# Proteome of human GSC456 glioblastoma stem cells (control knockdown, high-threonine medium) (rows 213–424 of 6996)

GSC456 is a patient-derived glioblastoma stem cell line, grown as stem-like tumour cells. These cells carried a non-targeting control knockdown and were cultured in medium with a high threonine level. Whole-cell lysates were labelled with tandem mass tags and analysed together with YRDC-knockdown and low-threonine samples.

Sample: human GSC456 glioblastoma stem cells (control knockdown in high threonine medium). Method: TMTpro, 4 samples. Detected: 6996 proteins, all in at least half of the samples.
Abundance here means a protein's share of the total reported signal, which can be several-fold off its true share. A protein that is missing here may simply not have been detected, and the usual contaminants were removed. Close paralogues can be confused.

213. GMPS (GMP synthase [glutamine-hydrolyzing]) | 670 ppm
214. ARHGDIA (Rho GDP-dissociation inhibitor 1) | 660 ppm
215. AP3B1 (AP-3 complex subunit beta-1) | 660 ppm
216. GLUD1 (Glutamate dehydrogenase 1, mitochondrial) | 660 ppm
217. EIF5 (Eukaryotic translation initiation factor 5) | 660 ppm
218. TUFM (Elongation factor Tu, mitochondrial) | 660 ppm
219. SMC4 (Structural maintenance of chromosomes protein 4) | 660 ppm
220. PRDX1 (Peroxiredoxin-1) | 660 ppm
221. H2BC21 (Histone H2B type 2-E) | 660 ppm
222. PA2G4 (Proliferation-associated protein 2G4) | 660 ppm
223. CLUH (Clustered mitochondria protein homolog) | 650 ppm
224. PRMT5 (Protein arginine N-methyltransferase 5) | 650 ppm
225. DST (Dystonin) | 650 ppm
226. G6PD (Glucose-6-phosphate 1-dehydrogenase) | 650 ppm
227. CAST (Calpastatin) | 650 ppm
228. RPL13 (Large ribosomal subunit protein eL13) | 650 ppm
229. IARS2 (Isoleucine--tRNA ligase, mitochondrial) | 640 ppm
230. HYOU1 (Hypoxia up-regulated protein 1) | 640 ppm
231. GOLGB1 (Golgin subfamily B member 1) | 640 ppm
232. XPO5 (Exportin-5) | 640 ppm
233. SLC25A5 (ADP/ATP translocase 2) | 640 ppm
234. OPA1 (Dynamin-like GTPase OPA1, mitochondrial) | 630 ppm
235. BCLAF1 (Bcl-2-associated transcription factor 1) | 630 ppm
236. COPB2 (Coatomer subunit beta') | 630 ppm
237. DDX1 (ATP-dependent RNA helicase DDX1) | 630 ppm
238. SACS (Sacsin) | 630 ppm
239. AIFM1 (Apoptosis-inducing factor 1, mitochondrial) | 630 ppm
240. YARS1 (Tyrosine--tRNA ligase, cytoplasmic) | 620 ppm
241. EFTUD2 (116 kDa U5 small nuclear ribonucleoprotein component) | 620 ppm
242. GAP43 (Neuromodulin) | 620 ppm
243. NPEPPS (Aminopeptidase) | 620 ppm
244. ECPAS (Proteasome adapter and scaffold protein ECM29) | 610 ppm
245. PDIA6 (Protein disulfide-isomerase A6) | 610 ppm
246. GOT2 (Aspartate aminotransferase, mitochondrial) | 610 ppm
247. LARP1 (La-related protein 1) | 610 ppm
248. H1-4 (Histone H1.4) | 610 ppm
249. XPO1 (Exportin-1) | 610 ppm
250. KARS1 (Lysine--tRNA ligase) | 610 ppm
251. HSD17B4 (Peroxisomal multifunctional enzyme type 2) | 600 ppm
252. AFG3L2 (Mitochondrial inner membrane m-AAA protease component AFG3L2) | 600 ppm
253. IPO5 (Importin-5) | 600 ppm
254. NSUN2 (RNA cytosine C(5)-methyltransferase NSUN2) | 600 ppm
255. MCM5 (DNA replication licensing factor MCM5) | 600 ppm
256. SEPTIN9 (Septin-9) | 600 ppm
257. RUVBL2 (RuvB-like 2) | 600 ppm
258. KLC1 (Kinesin light chain 1) | 600 ppm
259. NONO (Non-POU domain-containing octamer-binding protein) | 600 ppm
260. PFKL (ATP-dependent 6-phosphofructokinase, liver type) | 600 ppm
261. HARS1 (Histidine--tRNA ligase, cytoplasmic) | 600 ppm
262. USP7 (Ubiquitin carboxyl-terminal hydrolase 7) | 600 ppm
263. RPN1 (Dolichyl-diphosphooligosaccharide--protein glycosyltransferase subunit 1) | 600 ppm
264. BZW2 (eIF5-mimic protein 1) | 590 ppm
265. PGD (6-phosphogluconate dehydrogenase, decarboxylating) | 590 ppm
266. FUBP1 (Far upstream element-binding protein 1) | 590 ppm
267. TTLL12 (Tubulin--tyrosine ligase-like protein 12) | 590 ppm
268. USP14 (Ubiquitin carboxyl-terminal hydrolase 14) | 590 ppm
269. ATIC (Bifunctional purine biosynthesis protein ATIC) | 590 ppm
270. EIF3B (Eukaryotic translation initiation factor 3 subunit B) | 590 ppm
271. RPL19 (Large ribosomal subunit protein eL19) | 590 ppm
272. PPA1 (Inorganic pyrophosphatase) | 590 ppm
273. TARS1 (Threonine--tRNA ligase 1, cytoplasmic) | 580 ppm
274. NCKAP1 (Nck-associated protein 1) | 580 ppm
275. ALDH1B1 (Aldehyde dehydrogenase X, mitochondrial) | 580 ppm
276. DDX5 (Probable ATP-dependent RNA helicase DDX5) | 580 ppm
277. MTREX (Exosome RNA helicase MTR4) | 580 ppm
278. PFKM (ATP-dependent 6-phosphofructokinase, muscle type) | 570 ppm
279. IQGAP2 (Ras GTPase-activating-like protein IQGAP2) | 570 ppm
280. CEP170 (Centrosomal protein of 170 kDa) | 570 ppm
281. ANXA2 (Annexin A2) | 570 ppm
282. PLS3 (Plastin-3) | 570 ppm
283. PCBP1 (Poly(rC)-binding protein 1) | 570 ppm
284. TPP2 (Tripeptidyl-peptidase 2) | 570 ppm
285. NARS1 (Asparagine--tRNA ligase, cytoplasmic) | 570 ppm
286. RAB3GAP2 (Rab3 GTPase-activating protein non-catalytic subunit) | 570 ppm
287. CCT6A (T-complex protein 1 subunit zeta) | 570 ppm
288. MDH2 (Malate dehydrogenase, mitochondrial) | 570 ppm
289. RPL10A (Large ribosomal subunit protein uL1) | 560 ppm
290. RPS16 (40S ribosomal protein S16) | 560 ppm
291. MARS1 (Methionine--tRNA ligase, cytoplasmic) | 560 ppm
292. NUMA1 (Nuclear mitotic apparatus protein 1) | 560 ppm
293. DDX3X (ATP-dependent RNA helicase DDX3X) | 560 ppm
294. NAA15 (N-alpha-acetyltransferase 15, NatA auxiliary subunit) | 560 ppm
295. HDGF (Hepatoma-derived growth factor) | 560 ppm
296. SEPTIN7 (Septin-7) | 560 ppm
297. TCERG1 (Transcription elongation regulator 1) | 560 ppm
298. FH (Fumarate hydratase, mitochondrial) | 560 ppm
299. LONP1 (Lon protease homolog, mitochondrial) | 550 ppm
300. SMARCA5 (SWI/SNF-related matrix-associated actin-dependent regulator of chromatin subfamily A member 5) | 550 ppm
301. CALD1 (Caldesmon) | 550 ppm
302. RCC2 (Protein RCC2) | 550 ppm
303. UCHL1 (Ubiquitin carboxyl-terminal hydrolase isozyme L1) | 550 ppm
304. DNM1L (Dynamin-1-like protein) | 550 ppm
305. RPL6 (Large ribosomal subunit protein eL6) | 550 ppm
306. LIMA1 (LIM domain and actin-binding protein 1) | 550 ppm
307. NAMPT (Nicotinamide phosphoribosyltransferase) | 550 ppm
308. CUL4B (Cullin 4B, isoform CRA_e) | 540 ppm
309. SRSF6 (Serine/arginine-rich splicing factor 6) | 540 ppm
310. PSME1 (Proteasome activator complex subunit 1) | 540 ppm
311. TOMM70 (Mitochondrial import receptor subunit TOM70) | 540 ppm
312. NSF (Vesicle-fusing ATPase) | 540 ppm
313. CTNNA1 (Catenin alpha-1) | 540 ppm
314. HNRNPL (Heterogeneous nuclear ribonucleoprotein L) | 540 ppm
315. PGM2 (Phosphopentomutase) | 540 ppm
316. PDS5A (Sister chromatid cohesion protein PDS5 homolog A) | 540 ppm
317. FARSB (Phenylalanine--tRNA ligase beta subunit) | 540 ppm
318. MAT2A (S-adenosylmethionine synthase isoform type-2) | 540 ppm
319. MSH2 (DNA mismatch repair protein Msh2) | 540 ppm
320. GRPEL1 (GrpE protein homolog 1, mitochondrial) | 540 ppm
321. PRDX6 (Peroxiredoxin-6) | 540 ppm
322. PRDX2 (Peroxiredoxin-2) | 540 ppm
323. RPS10 (Small ribosomal subunit protein eS10) | 530 ppm
324. PFAS (Phosphoribosylformylglycinamidine synthase) | 530 ppm
325. PLIN3 (Perilipin-3) | 530 ppm
326. SARS (Serine--tRNA ligase, cytoplasmic) | 530 ppm
327. RPL17 (60S ribosomal protein L17) | 530 ppm
328. CUL1 (Cullin-1) | 530 ppm
329. CCAR2 (Cell cycle and apoptosis regulator protein 2) | 530 ppm
330. SF3A1 (Splicing factor 3A subunit 1) | 530 ppm
331. SF3A3 (Splicing factor 3A subunit 3) | 530 ppm
332. POLR2A (DNA-directed RNA polymerase II subunit RPB1) | 530 ppm
333. CORO1C (Coronin-1C) | 530 ppm
334. PLXNB2 (Plexin-B2) | 520 ppm
335. RRM1 (Ribonucleoside-diphosphate reductase large subunit) | 520 ppm
336. NUP205 (Nuclear pore complex protein Nup205) | 520 ppm
337. DHX15 (ATP-dependent RNA helicase DHX15) | 520 ppm
338. RPS11 (Small ribosomal subunit protein uS17) | 520 ppm
339. NNT (NAD(P) transhydrogenase, mitochondrial) | 520 ppm
340. CCAR1 (Cell division cycle and apoptosis regulator protein 1) | 520 ppm
341. HDAC1 (Histone deacetylase 1) | 520 ppm
342. HCFC1 (Host cell factor 1) | 520 ppm
343. HMGB1 (High mobility group protein B1) | 520 ppm
344. FKBP5 (Peptidyl-prolyl cis-trans isomerase FKBP5) | 510 ppm
345. CNOT1 (CCR4-NOT transcription complex subunit 1) | 510 ppm
346. RPS13 (Small ribosomal subunit protein uS15) | 510 ppm
347. DNAJC7 (DnaJ homolog subfamily C member 7) | 510 ppm
348. RPL7A (Large ribosomal subunit protein eL8) | 510 ppm
349. TP53BP1 (TP53-binding protein 1) | 510 ppm
350. CNDP2 (Cytosolic non-specific dipeptidase) | 510 ppm
351. EIF4G2 (Eukaryotic translation initiation factor 4 gamma 2) | 510 ppm
352. FKBP10 (Peptidyl-prolyl cis-trans isomerase FKBP10) | 510 ppm
353. SRSF1 (Serine/arginine-rich-splicing factor 1) | 510 ppm
354. TAGLN2 (Transgelin-2) | 510 ppm
355. ADSL (Adenylosuccinate lyase) | 510 ppm
356. PSMC2 (26S proteasome regulatory subunit 7) | 510 ppm
357. TAF15 (TATA-binding protein-associated factor 2N) | 500 ppm
358. POLR2B (DNA-directed RNA polymerase subunit beta) | 500 ppm
359. PSMC3 (26S proteasome regulatory subunit 6A) | 500 ppm
360. RPS19 (Small ribosomal subunit protein eS19) | 500 ppm
361. SPAG9 (C-Jun-amino-terminal kinase-interacting protein 4) | 500 ppm
362. UFL1 (E3 UFM1-protein ligase 1) | 500 ppm
363. UBAP2L (Ubiquitin-associated protein 2-like) | 500 ppm
364. GLG1 (Golgi apparatus protein 1) | 500 ppm
365. SRP68 (Signal recognition particle subunit SRP68) | 500 ppm
366. ESYT1 (Extended synaptotagmin-1) | 500 ppm
367. HTATSF1 (17S U2 SnRNP complex component HTATSF1) | 500 ppm
368. ATXN2L (Ataxin-2-like protein) | 500 ppm
369. TALDO1 (Transaldolase) | 500 ppm
370. MYL6 (Myosin light polypeptide 6) | 500 ppm
371. SART3 (Spliceosome associated factor 3, U4/U6 recycling protein) | 500 ppm
372. RPL13A (Large ribosomal subunit protein uL13) | 500 ppm
373. OAT (Ornithine aminotransferase, mitochondrial) | 500 ppm
374. NCAPD2 (Condensin complex subunit 1) | 500 ppm
375. RPS3A (Small ribosomal subunit protein eS1) | 500 ppm
376. PSMD12 (26S proteasome non-ATPase regulatory subunit 12) | 500 ppm
377. HMGCS1 (Hydroxymethylglutaryl-CoA synthase, cytoplasmic) | 500 ppm
378. UGGT1 (UDP-glucose:glycoprotein glucosyltransferase 1) | 500 ppm
379. LAP3 (Cytosol aminopeptidase) | 490 ppm
380. AKAP9 (A-kinase anchor protein 9) | 490 ppm
381. IDE (Insulin-degrading enzyme) | 490 ppm
382. ANP32A (Acidic leucine-rich nuclear phosphoprotein 32 family member A) | 490 ppm
383. CACYBP (Calcyclin-binding protein) | 490 ppm
384. EIF4A3 (Eukaryotic initiation factor 4A-III) | 490 ppm
385. DBN1 (Drebrin) | 490 ppm
386. RBM28 (RNA-binding protein 28) | 490 ppm
387. GOLGA4 (Golgin subfamily A member 4) | 490 ppm
388. THRAP3 (Thyroid hormone receptor-associated protein 3) | 490 ppm
389. ABCF1 (ATP-binding cassette sub-family F member 1) | 490 ppm
390. SLK (STE20-like serine/threonine-protein kinase) | 490 ppm
391. VPS13C (Intermembrane lipid transfer protein VPS13C) | 490 ppm
392. FEN1 (Flap endonuclease 1) | 490 ppm
393. PRPF6 (Pre-mRNA-processing factor 6) | 490 ppm
394. SERPINH1 (Serpin H1) | 480 ppm
395. FERMT2 (Fermitin family homolog 2) | 480 ppm
396. PSMD3 (26S proteasome non-ATPase regulatory subunit 3) | 480 ppm
397. PNN (Pinin) | 480 ppm
398. SLC25A3 (Solute carrier family 25 member 3) | 480 ppm
399. BCAP31 (B-cell receptor-associated protein 31) | 480 ppm
400. WDR1 (WD repeat-containing protein 1) | 480 ppm
401. CRMP1 (Dihydropyrimidinase-related protein 1) | 480 ppm
402. RPA1 (Replication protein A 70 kDa DNA-binding subunit) | 480 ppm
403. PSMA7 (Proteasome subunit alpha type-7) | 480 ppm
404. SERBP1 (SERPINE1 mRNA-binding protein 1) | 480 ppm
405. RDX (Radixin) | 480 ppm
406. VBP1 (Prefoldin subunit 3) | 480 ppm
407. XPO7 (Exportin-7) | 480 ppm
408. PPAT (Amidophosphoribosyltransferase) | 480 ppm
409. RNF213 (E3 ubiquitin-protein ligase RNF213) | 480 ppm
410. H4C1 (Histone H4) | 480 ppm
411. PTBP1 (Polypyrimidine tract-binding protein 1) | 480 ppm
412. PPID (Peptidyl-prolyl cis-trans isomerase D) | 480 ppm
413. PTPN11 (Tyrosine-protein phosphatase non-receptor type 11) | 480 ppm
414. PSMD11 (26S proteasome non-ATPase regulatory subunit 11) | 480 ppm
415. PLCG1 (1-phosphatidylinositol 4,5-bisphosphate phosphodiesterase gamma-1) | 480 ppm
416. GSN (Gelsolin) | 470 ppm
417. EIF3L (Eukaryotic translation initiation factor 3 subunit L) | 470 ppm
418. SMCHD1 (Structural maintenance of chromosomes flexible hinge domain-containing protein 1) | 470 ppm
419. CLPX (ATP-dependent clpX-like chaperone, mitochondrial) | 470 ppm
420. PREX1 (Phosphatidylinositol 3,4,5-trisphosphate-dependent Rac exchanger 1 protein) | 470 ppm
421. FDPS (Farnesyl pyrophosphate synthase) | 470 ppm
422. CCDC88A (Girdin) | 470 ppm
423. COPB1 (Coatomer subunit beta) | 470 ppm
424. ACTN1 (Alpha-actinin-1) | 470 ppm